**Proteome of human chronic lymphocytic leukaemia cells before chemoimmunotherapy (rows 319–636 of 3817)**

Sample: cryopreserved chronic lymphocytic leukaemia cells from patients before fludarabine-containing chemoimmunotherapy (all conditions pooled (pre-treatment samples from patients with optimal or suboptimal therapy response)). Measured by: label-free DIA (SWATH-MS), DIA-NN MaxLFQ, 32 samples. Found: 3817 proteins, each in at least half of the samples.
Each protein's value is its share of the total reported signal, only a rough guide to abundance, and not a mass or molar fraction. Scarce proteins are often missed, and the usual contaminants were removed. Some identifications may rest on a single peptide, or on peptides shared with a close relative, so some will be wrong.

319. CYC1 (Cytochrome c1, heme protein, mitochondrial) [P08574] — 620 ppm
320. AKR1B1 (Aldo-keto reductase family 1 member B1) [P15121] — 620 ppm
321. RECQL (ATP-dependent DNA helicase Q1) [P46063] — 620 ppm
322. DR1 (Protein Dr1) [Q01658] — 620 ppm
323. RPL22 (Large ribosomal subunit protein eL22) [P35268] — 610 ppm
324. SLC25A12 (Electrogenic aspartate/glutamate antiporter SLC25A12, mitochondrial) [O75746] — 610 ppm
325. RPA1 (Replication protein A 70 kDa DNA-binding subunit) [P27694] — 610 ppm
326. ATP2A3 (Sarcoplasmic/endoplasmic reticulum calcium ATPase 3) [Q93084] — 610 ppm
327. ACLY (ATP-citrate synthase) [P53396] — 610 ppm
328. PRDX3 (Thioredoxin-dependent peroxide reductase, mitochondrial) [P30048] — 610 ppm
329. ACTN4 (Alpha-actinin-4) [O43707] — 610 ppm
330. HNRNPA0 (Heterogeneous nuclear ribonucleoprotein A0) [Q13151] — 610 ppm
331. PSMB10 (Proteasome subunit beta type-10) [P40306] — 600 ppm
332. PPP2R1A (Serine/threonine-protein phosphatase 2A 65 kDa regulatory subunit A alpha isoform) [P30153] — 600 ppm
333. SPTAN1 (Spectrin alpha chain, non-erythrocytic 1) [Q13813] — 600 ppm
334. GLS (Glutaminase kidney isoform, mitochondrial) [O94925] — 600 ppm
335. HNRNPUL2 (Heterogeneous nuclear ribonucleoprotein U-like protein 2) [Q1KMD3] — 600 ppm
336. RPN1 (Dolichyl-diphosphooligosaccharide--protein glycosyltransferase subunit 1) [P04843] — 600 ppm
337. TXNDC17 (Thioredoxin domain-containing protein 17) [Q9BRA2] — 600 ppm
338. DARS1 (Aspartate--tRNA ligase, cytoplasmic) [P14868] — 600 ppm
339. PSMA3 (Proteasome subunit alpha type-3) [P25788] — 600 ppm
340. EFTUD2 (116 kDa U5 small nuclear ribonucleoprotein component) [Q15029] — 590 ppm
341. TWF2 (Twinfilin-2) [Q6IBS0] — 590 ppm
342. PRKDC (DNA-dependent protein kinase catalytic subunit) [P78527] — 590 ppm
343. G6PD (Glucose-6-phosphate 1-dehydrogenase) [P11413] — 590 ppm
344. PRKCB (Protein kinase C beta type) [P05771] — 590 ppm
345. CCAR2 (Cell cycle and apoptosis regulator protein 2) [Q8N163] — 590 ppm
346. PCK2 (Phosphoenolpyruvate carboxykinase [GTP], mitochondrial) [Q16822] — 590 ppm
347. STX7 (Syntaxin-7) [O15400] — 580 ppm
348. SYNCRIP (Heterogeneous nuclear ribonucleoprotein Q) [O60506] — 580 ppm
349. SFXN1 (Sideroflexin-1) [Q9H9B4] — 580 ppm
350. SNU13 (NHP2-like protein 1) [P55769] — 580 ppm
351. UQCRC2 (Cytochrome b-c1 complex subunit 2, mitochondrial) [P22695] — 580 ppm
352. HNRNPA1 (Heterogeneous nuclear ribonucleoprotein A1) [P09651] — 580 ppm
353. AGPAT5 (1-acyl-sn-glycerol-3-phosphate acyltransferase epsilon) [Q9NUQ2] — 580 ppm
354. IDH3G (Isocitrate dehydrogenase [NAD] subunit gamma, mitochondrial) [P51553] — 580 ppm
355. PPIB (Peptidyl-prolyl cis-trans isomerase B) [P23284] — 580 ppm
356. HBD (Hemoglobin subunit delta) [P02042] — 580 ppm
357. SNRNP40 (U5 small nuclear ribonucleoprotein 40 kDa protein) [Q96DI7] — 570 ppm
358. HCFC1 (Host cell factor 1) [P51610] — 570 ppm
359. RACK1 (Small ribosomal subunit protein RACK1) [P63244] — 570 ppm
360. CCT5 (T-complex protein 1 subunit epsilon) [P48643] — 570 ppm
361. SYK (Tyrosine-protein kinase SYK) [P43405] — 570 ppm
362. OSBPL5 (Oxysterol-binding protein-related protein 5) [Q9H0X9] — 570 ppm
363. NIPSNAP2 (Protein NipSnap homolog 2) [O75323] — 570 ppm
364. RUVBL2 (RuvB-like 2) [Q9Y230] — 560 ppm
365. PLCG2 (1-phosphatidylinositol 4,5-bisphosphate phosphodiesterase gamma-2) [P16885] — 560 ppm
366. MYL6 (Myosin light polypeptide 6) [P60660] — 560 ppm
367. USP5 (Ubiquitin carboxyl-terminal hydrolase 5) [P45974] — 560 ppm
368. PDCD6IP (Programmed cell death 6-interacting protein) [Q8WUM4] — 560 ppm
369. ALOX5 (Polyunsaturated fatty acid 5-lipoxygenase) [P09917] — 550 ppm
370. TRIM28 (Transcription intermediary factor 1-beta) [Q13263] — 550 ppm
371. VPS35 (Vacuolar protein sorting-associated protein 35) [Q96QK1] — 550 ppm
372. ATP5PD (ATP synthase peripheral stalk subunit d, mitochondrial) [O75947] — 550 ppm
373. PFKL (ATP-dependent 6-phosphofructokinase, liver type) [P17858] — 550 ppm
374. CRIP1 (Cysteine-rich protein 1) [P50238] — 540 ppm
375. PSMB2 (Proteasome subunit beta type-2) [P49721] — 540 ppm
376. LGALS9 (Galectin-9) [O00182] — 540 ppm
377. FUS (RNA-binding protein FUS) [P35637] — 540 ppm
378. SUCLG2 (Succinate--CoA ligase [GDP-forming] subunit beta, mitochondrial) [Q96I99] — 540 ppm
379. SRSF2 (Serine/arginine-rich splicing factor 2) [Q01130] — 540 ppm
380. PTPN1 (Tyrosine-protein phosphatase non-receptor type 1) [P18031] — 540 ppm
381. SOD2 (Superoxide dismutase [Mn], mitochondrial) [P04179] — 540 ppm
382. PSMA2 (Proteasome subunit alpha type-2) [P25787] — 540 ppm
383. IQGAP1 (Ras GTPase-activating-like protein IQGAP1) [P46940] — 530 ppm
384. COX6B1 (Cytochrome c oxidase subunit 6B1) [P14854] — 530 ppm
385. CUTC (Copper homeostasis protein cutC homolog) [Q9NTM9] — 530 ppm
386. GART (Trifunctional purine biosynthetic protein adenosine-3) [P22102] — 530 ppm
387. EIF4H (Eukaryotic translation initiation factor 4H) [Q15056] — 530 ppm
388. SAE1 (SUMO-activating enzyme subunit 1) [Q9UBE0] — 530 ppm
389. SKP1 (S-phase kinase-associated protein 1) [P63208] — 530 ppm
390. RPS5 (Small ribosomal subunit protein uS7) [P46782] — 530 ppm
391. ADH5 (Alcohol dehydrogenase class-3) [P11766] — 530 ppm
392. RBM23 (Probable RNA-binding protein 23) [Q86U06] — 520 ppm
393. CDC37 (Hsp90 co-chaperone Cdc37) [Q16543] — 520 ppm
394. MAPK1 (Mitogen-activated protein kinase 1) [P28482] — 520 ppm
395. SLC25A11 (Mitochondrial 2-oxoglutarate/malate carrier protein) [Q02978] — 520 ppm
396. SEPTIN7 (Septin-7) [Q16181] — 520 ppm
397. NDUFAB1 (Acyl carrier protein, mitochondrial) [O14561] — 510 ppm, seen in 31 of 32
398. GDI1 (Rab GDP dissociation inhibitor alpha) [P31150] — 510 ppm
399. RPS7 (Small ribosomal subunit protein eS7) [P62081] — 510 ppm
400. NIPSNAP1 (Protein NipSnap homolog 1) [Q9BPW8] — 510 ppm
401. SF3B1 (Splicing factor 3B subunit 1) [O75533] — 510 ppm
402. LSP1 (Lymphocyte-specific protein 1) [P33241] — 510 ppm
403. TMX1 (Thioredoxin-related transmembrane protein 1) [Q9H3N1] — 500 ppm
404. UQCRC1 (Cytochrome b-c1 complex subunit 1, mitochondrial) [P31930] — 500 ppm
405. SRP9 (Signal recognition particle 9 kDa protein) [P49458] — 500 ppm
406. ACTR2 (Actin-related protein 2) [P61160] — 500 ppm
407. SRRM2 (Serine/arginine repetitive matrix protein 2) [Q9UQ35] — 500 ppm
408. AKR7A2 (Aflatoxin B1 aldehyde reductase member 2) [O43488] — 500 ppm
409. FLNB (Filamin-B) [O75369] — 500 ppm, seen in 31 of 32
410. HSD17B4 (Peroxisomal multifunctional enzyme type 2) [P51659] — 500 ppm
411. PABPN1 (Polyadenylate-binding protein 2) [Q86U42] — 500 ppm
412. NLN (Neurolysin, mitochondrial) [Q9BYT8] — 490 ppm
413. NAP1L1 (Nucleosome assembly protein 1-like 1) [P55209] — 490 ppm
414. DDOST (Dolichyl-diphosphooligosaccharide--protein glycosyltransferase 48 kDa subunit) [P39656] — 490 ppm
415. SRI (Sorcin) [P30626] — 490 ppm
416. CAT (Catalase) [P04040] — 490 ppm
417. DLD (Dihydrolipoyl dehydrogenase, mitochondrial) [P09622] — 490 ppm
418. SF3A1 (Splicing factor 3A subunit 1) [Q15459] — 490 ppm
419. SRSF6 (Serine/arginine-rich splicing factor 6) [Q13247] — 490 ppm
420. PLEKHA2 (Pleckstrin homology domain-containing family A member 2) [Q9HB19] — 490 ppm
421. HADH (Hydroxyacyl-coenzyme A dehydrogenase, mitochondrial) [Q16836] — 480 ppm
422. CAMK2D (Calcium/calmodulin-dependent protein kinase type II subunit delta) [Q13557] — 480 ppm
423. MAT2B (Methionine adenosyltransferase 2 subunit beta) [Q9NZL9] — 480 ppm
424. GSTK1 (Glutathione S-transferase kappa 1) [Q9Y2Q3] — 480 ppm
425. AK1 (Adenylate kinase isoenzyme 1) [P00568] — 480 ppm, seen in 31 of 32
426. DHX15 (ATP-dependent RNA helicase DHX15) [O43143] — 480 ppm
427. CIRBP (Cold-inducible RNA-binding protein) [Q14011] — 480 ppm
428. SART3 (Spliceosome associated factor 3, U4/U6 recycling protein) [Q15020] — 480 ppm
429. SNX2 (Sorting nexin-2) [O60749] — 480 ppm
430. NDUFB11 (NADH dehydrogenase [ubiquinone] 1 beta subcomplex subunit 11, mitochondrial) [Q9NX14] — 470 ppm
431. RCC1 (Regulator of chromosome condensation) [P18754] — 470 ppm
432. SUPT16H (FACT complex subunit SPT16) [Q9Y5B9] — 470 ppm
433. AIFM1 (Apoptosis-inducing factor 1, mitochondrial) [O95831] — 470 ppm
434. GET3 (ATPase GET3) [O43681] — 470 ppm
435. CAPZA1 (F-actin-capping protein subunit alpha-1) [P52907] — 470 ppm
436. CAPN1 (Calpain-1 catalytic subunit) [P07384] — 460 ppm
437. SEPTIN1 (Septin-1) [Q8WYJ6] — 460 ppm
438. SNX18 (Sorting nexin-18) [Q96RF0] — 460 ppm
439. DCPS (m7GpppX diphosphatase) [Q96C86] — 460 ppm
440. IARS2 (Isoleucine--tRNA ligase, mitochondrial) [Q9NSE4] — 460 ppm
441. TCOF1 (Treacle protein) [Q13428] — 460 ppm
442. QARS1 (Glutamine--tRNA ligase) [P47897] — 460 ppm
443. HSP90AB1 (Heat shock protein HSP 90-beta) [P08238] — 460 ppm
444. DAZAP1 (DAZ-associated protein 1) [Q96EP5] — 460 ppm
445. PLEC (Plectin) [Q15149] — 460 ppm
446. RPA2 (Replication protein A 32 kDa subunit) [P15927] — 460 ppm
447. ALDOC (Fructose-bisphosphate aldolase C) [P09972] — 460 ppm
448. IRAG2 (Inositol 1,4,5-triphosphate receptor associated 2) [Q12912] — 450 ppm
449. RPS2 (Small ribosomal subunit protein uS5) [P15880] — 450 ppm
450. U2AF2 (Splicing factor U2AF 65 kDa subunit) [P26368] — 450 ppm
451. PDLIM1 (PDZ and LIM domain protein 1) [O00151] — 450 ppm
452. SNRPA1 (U2 small nuclear ribonucleoprotein A') [P09661] — 450 ppm
453. ZNF207 (BUB3-interacting and GLEBS motif-containing protein ZNF207) [O43670] — 440 ppm
454. SDHA (Succinate dehydrogenase [ubiquinone] flavoprotein subunit, mitochondrial) [P31040] — 440 ppm
455. RPL30 (Large ribosomal subunit protein eL30) [P62888] — 440 ppm
456. RPS10 (Small ribosomal subunit protein eS10) [P46783] — 440 ppm
457. HSPA4 (Heat shock 70 kDa protein 4) [P34932] — 440 ppm
458. B2M (Beta-2-microglobulin) [P61769] — 440 ppm, seen in 30 of 32
459. DIP2A (Disco-interacting protein 2 homolog A) [Q14689] — 440 ppm, seen in 31 of 32
460. SERPINB1 (Leukocyte elastase inhibitor) [P30740] — 440 ppm
461. IMPDH2 (Inosine-5'-monophosphate dehydrogenase 2) [P12268] — 440 ppm
462. ECI1 (Enoyl-CoA delta isomerase 1, mitochondrial) [P42126] — 440 ppm
463. LGALS1 (Galectin-1) [P09382] — 440 ppm
464. SDHB (Succinate dehydrogenase [ubiquinone] iron-sulfur subunit, mitochondrial) [P21912] — 440 ppm
465. NOP56 (Nucleolar protein 56) [O00567] — 430 ppm
466. PSMC6 (26S proteasome regulatory subunit 10B) [P62333] — 430 ppm
467. PPA2 (Inorganic pyrophosphatase 2, mitochondrial) [Q9H2U2] — 430 ppm
468. LSM6 (U6 snRNA-associated Sm-like protein LSm6) [P62312] — 430 ppm
469. CNN2 (Calponin-2) [Q99439] — 430 ppm
470. CCAR1 (Cell division cycle and apoptosis regulator protein 1) [Q8IX12] — 420 ppm
471. COPA (Coatomer subunit alpha) [P53621] — 420 ppm
472. UFC1 (Ubiquitin-fold modifier-conjugating enzyme 1) [Q9Y3C8] — 420 ppm
473. ARHGAP25 (Rho GTPase-activating protein 25) [P42331] — 420 ppm
474. NOP58 (Nucleolar protein 58) [Q9Y2X3] — 420 ppm
475. TPM4 (Tropomyosin alpha-4 chain) [P67936] — 410 ppm
476. ALDH6A1 (Methylmalonate-semialdehyde/malonate-semialdehyde dehydrogenase [acylating], mitochondrial) [Q02252] — 410 ppm
477. PSMB8 (Proteasome subunit beta type-8) [P28062] — 410 ppm
478. SNRNP200 (U5 small nuclear ribonucleoprotein 200 kDa helicase) [O75643] — 410 ppm
479. DDB1 (DNA damage-binding protein 1) [Q16531] — 410 ppm
480. CTSZ (Cathepsin Z) [Q9UBR2] — 410 ppm
481. TIMM8A (Mitochondrial import inner membrane translocase subunit Tim8 A) [O60220] — 410 ppm
482. SUCLG1 (Succinate--CoA ligase [ADP/GDP-forming] subunit alpha, mitochondrial) [P53597] — 410 ppm
483. SSR1 (Translocon-associated protein subunit alpha) [P43307] — 400 ppm
484. RTRAF (RNA transcription, translation and transport factor protein) [Q9Y224] — 400 ppm
485. CBR1 (Carbonyl reductase [NADPH] 1) [P16152] — 400 ppm
486. NSF (Vesicle-fusing ATPase) [P46459] — 400 ppm
487. PAFAH1B3 (Platelet-activating factor acetylhydrolase IB subunit alpha1) [Q15102] — 400 ppm
488. NDUFS3 (NADH dehydrogenase [ubiquinone] iron-sulfur protein 3, mitochondrial) [O75489] — 400 ppm
489. TCEA1 (Transcription elongation factor A protein 1) [P23193] — 400 ppm
490. CDV3 (Protein CDV3 homolog) [Q9UKY7] — 400 ppm
491. USP7 (Ubiquitin carboxyl-terminal hydrolase 7) [Q93009] — 400 ppm
492. HMGA1 (High mobility group protein HMG-I/HMG-Y) [P17096] — 400 ppm
493. EIF3A (Eukaryotic translation initiation factor 3 subunit A) [Q14152] — 400 ppm
494. INPP5D (Phosphatidylinositol 3,4,5-trisphosphate 5-phosphatase 1) [Q92835] — 400 ppm
495. TCERG1 (Transcription elongation regulator 1) [O14776] — 400 ppm
496. CTBP1 (C-terminal-binding protein 1) [Q13363] — 390 ppm
497. BUB3 (Mitotic checkpoint protein BUB3) [O43684] — 390 ppm
498. PSMC3 (26S proteasome regulatory subunit 6A) [P17980] — 390 ppm
499. PRPF8 (Pre-mRNA-processing-splicing factor 8) [Q6P2Q9] — 390 ppm
500. ANXA2 (Annexin A2) [P07355] — 390 ppm
501. ABHD10 (Palmitoyl-protein thioesterase ABHD10, mitochondrial) [Q9NUJ1] — 390 ppm
502. ANXA7 (Annexin A7) [P20073] — 390 ppm
503. EPC1 (Enhancer of polycomb homolog 1) [Q9H2F5] — 390 ppm, seen in 21 of 32
504. LSM8 (U6 snRNA-associated Sm-like protein LSm8) [O95777] — 390 ppm
505. CSTB (Cystatin-B) [P04080] — 390 ppm
506. RPS4X (Small ribosomal subunit protein eS4, X isoform) [P62701] — 380 ppm
507. BICD2 (Protein bicaudal D homolog 2) [Q8TD16] — 380 ppm, seen in 20 of 32
508. PDIA4 (Protein disulfide-isomerase A4) [P13667] — 380 ppm
509. RCC2 (Protein RCC2) [Q9P258] — 380 ppm
510. PCMT1 (Protein-L-isoaspartate(D-aspartate) O-methyltransferase) [P22061] — 380 ppm
511. WIPF1 (WAS/WASL-interacting protein family member 1) [O43516] — 380 ppm
512. MPO (Myeloperoxidase) [P05164] — 380 ppm
513. FEN1 (Flap endonuclease 1) [P39748] — 380 ppm
514. SND1 (Staphylococcal nuclease domain-containing protein 1) [Q7KZF4] — 380 ppm
515. NPEPPS (Puromycin-sensitive aminopeptidase) [P55786] — 380 ppm
516. PPA1 (Inorganic pyrophosphatase) [Q15181] — 380 ppm
517. NSFL1C (NSFL1 cofactor p47) [Q9UNZ2] — 380 ppm
518. PDCD10 (Programmed cell death protein 10) [Q9BUL8] — 380 ppm
519. DDX39B (Spliceosome RNA helicase DDX39B) [Q13838] — 370 ppm
520. EEF1B2 (Elongation factor 1-beta) [P24534] — 370 ppm
521. DNPEP (Aspartyl aminopeptidase) [Q9ULA0] — 370 ppm
522. PCBP1 (Poly(rC)-binding protein 1) [Q15365] — 370 ppm
523. EFHD2 (EF-hand domain-containing protein D2) [Q96C19] — 370 ppm
524. NASP (Nuclear autoantigenic sperm protein) [P49321] — 370 ppm
525. APPL1 (DCC-interacting protein 13-alpha) [Q9UKG1] — 370 ppm
526. HNRNPH2 (Heterogeneous nuclear ribonucleoprotein H2) [P55795] — 370 ppm
527. PRPF6 (Pre-mRNA-processing factor 6) [O94906] — 370 ppm
528. ETHE1 (Persulfide dioxygenase ETHE1, mitochondrial) [O95571] — 370 ppm
529. AHSA1 (Activator of 90 kDa heat shock protein ATPase homolog 1) [O95433] — 360 ppm
530. TPR (Nucleoprotein TPR) [P12270] — 360 ppm
531. RAB8B (Ras-related protein Rab-8B) [Q92930] — 360 ppm
532. PUF60 (Poly(U)-binding-splicing factor PUF60) [Q9UHX1] — 360 ppm
533. NDUFA2 (NADH dehydrogenase [ubiquinone] 1 alpha subcomplex subunit 2) [O43678] — 360 ppm
534. BCKDHA (2-oxoisovalerate dehydrogenase subunit alpha, mitochondrial) [P12694] — 360 ppm
535. MAP2K1 (Dual specificity mitogen-activated protein kinase kinase 1) [Q02750] — 360 ppm
536. RPL31 (Large ribosomal subunit protein eL31) [P62899] — 360 ppm
537. CCT7 (T-complex protein 1 subunit eta) [Q99832] — 360 ppm
538. CD47 (Leukocyte surface antigen CD47) [Q08722] — 360 ppm
539. CAPNS1 (Calpain small subunit 1) [P04632] — 360 ppm
540. CSE1L (Exportin-2) [P55060] — 360 ppm
541. NUDT21 (Cleavage and polyadenylation specificity factor subunit 5) [O43809] — 360 ppm
542. HLA-DOB (HLA class II histocompatibility antigen, DO beta chain) [P13765] — 360 ppm
543. TARDBP (TAR DNA-binding protein 43) [Q13148] — 350 ppm
544. ZRANB2 (Zinc finger Ran-binding domain-containing protein 2) [O95218] — 350 ppm
545. RPL10A (Large ribosomal subunit protein uL1) [P62906] — 350 ppm, seen in 31 of 32
546. LAP3 (Cytosol aminopeptidase) [P28838] — 350 ppm
547. SMCHD1 (Structural maintenance of chromosomes flexible hinge domain-containing protein 1) [A6NHR9] — 350 ppm
548. GNAI3 (Guanine nucleotide-binding protein G(i) subunit alpha-3) [P08754] — 350 ppm
549. YWHAQ (14-3-3 protein theta) [P27348] — 350 ppm
550. ARHGAP1 (Rho GTPase-activating protein 1) [Q07960] — 350 ppm
551. HP1BP3 (Heterochromatin protein 1-binding protein 3) [Q5SSJ5] — 350 ppm
552. SF3A3 (Splicing factor 3A subunit 3) [Q12874] — 350 ppm
553. RPLP0 (Large ribosomal subunit protein uL10) [P05388] — 350 ppm
554. VAT1 (Synaptic vesicle membrane protein VAT-1 homolog) [Q99536] — 350 ppm
555. ELAC2 (Zinc phosphodiesterase ELAC protein 2) [Q9BQ52] — 350 ppm
556. STAT1 (Signal transducer and activator of transcription 1-alpha/beta) [P42224] — 350 ppm
557. CTSH (Pro-cathepsin H) [P09668] — 350 ppm
558. RANBP1 (Ran-specific GTPase-activating protein) [P43487] — 350 ppm
559. U2SURP (U2 snRNP-associated SURP motif-containing protein) [O15042] — 340 ppm
560. DDX5 (Probable ATP-dependent RNA helicase DDX5) [P17844] — 340 ppm
561. TXNDC5 (Thioredoxin domain-containing protein 5) [Q8NBS9] — 340 ppm
562. DNAJC8 (DnaJ homolog subfamily C member 8) [O75937] — 340 ppm
563. EIF2S1 (Eukaryotic translation initiation factor 2 subunit 1) [P05198] — 340 ppm
564. PTPRCAP (Protein tyrosine phosphatase receptor type C-associated protein) [Q14761] — 340 ppm
565. TUBA4A (Tubulin alpha-4A chain) [P68366] — 340 ppm
566. TSNAX (Translin-associated protein X) [Q99598] — 340 ppm
567. VPS26A (Vacuolar protein sorting-associated protein 26A) [O75436] — 340 ppm
568. TRA2A (Transformer-2 protein homolog alpha) [Q13595] — 340 ppm
569. API5 (Apoptosis inhibitor 5) [Q9BZZ5] — 340 ppm
570. ACIN1 (Apoptotic chromatin condensation inducer in the nucleus) [Q9UKV3] — 340 ppm
571. SWAP70 (Switch-associated protein 70) [Q9UH65] — 340 ppm
572. DENND1C (DENN domain-containing protein 1C) [Q8IV53] — 340 ppm
573. TKFC (Triokinase/FMN cyclase) [Q3LXA3] — 340 ppm
574. CEPT1 (Choline/ethanolaminephosphotransferase 1) [Q9Y6K0] — 340 ppm
575. UGP2 (UTP--glucose-1-phosphate uridylyltransferase) [Q16851] — 340 ppm
576. IGKC (Immunoglobulin kappa constant) [P01834] — 330 ppm, seen in 21 of 32
577. IVD (Isovaleryl-CoA dehydrogenase, mitochondrial) [P26440] — 330 ppm
578. PTBP3 (Polypyrimidine tract-binding protein 3) [O95758] — 330 ppm
579. PSMD13 (26S proteasome non-ATPase regulatory subunit 13) [Q9UNM6] — 330 ppm
580. CELF2 (CUGBP Elav-like family member 2) [O95319] — 330 ppm
581. GPX4 (Phospholipid hydroperoxide glutathione peroxidase GPX4) [P36969] — 330 ppm
582. COPB2 (Coatomer subunit beta') [P35606] — 330 ppm
583. ARHGAP17 (Rho GTPase-activating protein 17) [Q68EM7] — 330 ppm
584. SNTB2 (Beta-2-syntrophin) [Q13425] — 330 ppm
585. ME2 (NAD-dependent malic enzyme, mitochondrial) [P23368] — 320 ppm
586. RAD23B (UV excision repair protein RAD23 homolog B) [P54727] — 320 ppm
587. MOGS (Mannosyl-oligosaccharide glucosidase) [Q13724] — 320 ppm
588. CDIPT (CDP-diacylglycerol--inositol 3-phosphatidyltransferase) [O14735] — 320 ppm
589. SRP14 (Signal recognition particle 14 kDa protein) [P37108] — 320 ppm
590. EIF5 (Eukaryotic translation initiation factor 5) [P55010] — 320 ppm
591. ACOT13 (Acyl-coenzyme A thioesterase 13) [Q9NPJ3] — 320 ppm
592. TRA2B (Transformer-2 protein homolog beta) [P62995] — 320 ppm
593. NDUFB1 (NADH dehydrogenase [ubiquinone] 1 beta subcomplex subunit 1) [O75438] — 320 ppm
594. RPL27 (Large ribosomal subunit protein eL27) [P61353] — 320 ppm
595. PDP1 ([Pyruvate dehydrogenase [acetyl-transferring]]-phosphatase 1, mitochondrial) [Q9P0J1] — 320 ppm
596. ESD (S-formylglutathione hydrolase) [P10768] — 310 ppm
597. PRDX2 (Peroxiredoxin-2) [P32119] — 310 ppm
598. SLC25A24 (Mitochondrial adenyl nucleotide antiporter SLC25A24) [Q6NUK1] — 310 ppm
599. RAB8A (Ras-related protein Rab-8A) [P61006] — 310 ppm
600. SCCPDH (Saccharopine dehydrogenase-like oxidoreductase) [Q8NBX0] — 310 ppm
601. EIF4A3 (Eukaryotic initiation factor 4A-III) [P38919] — 310 ppm
602. PPP1CA (Serine/threonine-protein phosphatase PP1-alpha catalytic subunit) [P62136] — 310 ppm
603. NUCKS1 (Nuclear ubiquitous casein and cyclin-dependent kinase substrate 1) [Q9H1E3] — 310 ppm
604. AK3 (GTP:AMP phosphotransferase AK3, mitochondrial) [Q9UIJ7] — 310 ppm
605. HNRNPA3 (Heterogeneous nuclear ribonucleoprotein A3) [P51991] — 310 ppm
606. ABI1 (Abl interactor 1) [Q8IZP0] — 310 ppm
607. MTAP (S-methyl-5'-thioadenosine phosphorylase) [Q13126] — 310 ppm
608. TMEM43 (Transmembrane protein 43) [Q9BTV4] — 310 ppm
609. PEF1 (Peflin) [Q9UBV8] — 310 ppm
610. DDX46 (Probable ATP-dependent RNA helicase DDX46) [Q7L014] — 310 ppm
611. SSB (Lupus La protein) [P05455] — 310 ppm
612. SMAP2 (Stromal membrane-associated protein 2) [Q8WU79] — 310 ppm
613. MVP (Major vault protein) [Q14764] — 300 ppm
614. AP3B1 (AP-3 complex subunit beta-1) [O00203] — 300 ppm
615. RTCA (RNA 3'-terminal phosphate cyclase) [O00442] — 300 ppm
616. MAPRE1 (Microtubule-associated protein RP/EB family member 1) [Q15691] — 300 ppm
617. PSMB4 (Proteasome subunit beta type-4) [P28070] — 300 ppm
618. SQOR (Sulfide:quinone oxidoreductase, mitochondrial) [Q9Y6N5] — 300 ppm
619. NDUFV1 (NADH dehydrogenase [ubiquinone] flavoprotein 1, mitochondrial) [P49821] — 300 ppm
620. DDX3X (ATP-dependent RNA helicase DDX3X) [O00571] — 300 ppm, seen in 30 of 32
621. PFDN2 (Prefoldin subunit 2) [Q9UHV9] — 300 ppm
622. KLHL14 (Kelch-like protein 14) [Q9P2G3] — 300 ppm, seen in 31 of 32
623. LNPEP (Leucyl-cystinyl aminopeptidase) [Q9UIQ6] — 300 ppm
624. RPL4 (Large ribosomal subunit protein uL4) [P36578] — 300 ppm
625. LSM7 (U6 snRNA-associated Sm-like protein LSm7) [Q9UK45] — 300 ppm, seen in 27 of 32
626. DCK (Deoxycytidine kinase) [P27707] — 300 ppm
627. SNRPD2 (Small nuclear ribonucleoprotein Sm D2) [P62316] — 300 ppm
628. NRF1 (Nuclear respiratory factor 1) [Q16656] — 300 ppm
629. LHPP (Phospholysine phosphohistidine inorganic pyrophosphate phosphatase) [Q9H008] — 300 ppm
630. RPL11 (Large ribosomal subunit protein uL5) [P62913] — 290 ppm
631. YTHDC2 (3'-5' RNA helicase YTHDC2) [Q9H6S0] — 290 ppm, seen in 28 of 32
632. RO60 (RNA-binding protein RO60) [P10155] — 290 ppm
633. OTUB1 (Ubiquitin thioesterase OTUB1) [Q96FW1] — 290 ppm
634. TMED10 (Transmembrane emp24 domain-containing protein 10) [P49755] — 290 ppm
635. NDUFA5 (NADH dehydrogenase [ubiquinone] 1 alpha subcomplex subunit 5) [Q16718] — 290 ppm
636. PRPSAP2 (Phosphoribosyl pyrophosphate synthase-associated protein 2) [O60256] — 290 ppm